== Gallus gallus Glycerol-3-phosphate dehydrogenase (GPD2) ==

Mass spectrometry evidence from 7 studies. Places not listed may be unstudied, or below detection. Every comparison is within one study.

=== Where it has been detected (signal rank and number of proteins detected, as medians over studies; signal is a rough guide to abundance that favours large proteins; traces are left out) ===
- breast muscle; #190 of 1300 (1 study)
- brain; #1100 of 6300 (1 study)
- chondrogenic micromass culture; #2200 of 5900 (1 study)
- bursa of Fabricius (Gallus gallus with Reticuloendotheliosis virus); #2300 of 5600 (1 study)
- midbrain; #3900 of 5800 (1 study)

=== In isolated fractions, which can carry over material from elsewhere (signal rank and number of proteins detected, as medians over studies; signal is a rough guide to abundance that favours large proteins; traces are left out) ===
- pectoralis major muscle, sarcoplasmic reticulum; #33 of 1700 (1 study)

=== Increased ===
- chondrogenic micromass cultures from chicken embryonic limb bud chondroprogenitor cells; day 6 vs day 1 of chondrogenic culture: 1.8x (n=3)

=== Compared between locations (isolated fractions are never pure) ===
- Gallus gallus embryo cells; migrasomes (trypsin) vs cell body: 2.1x higher (n=2)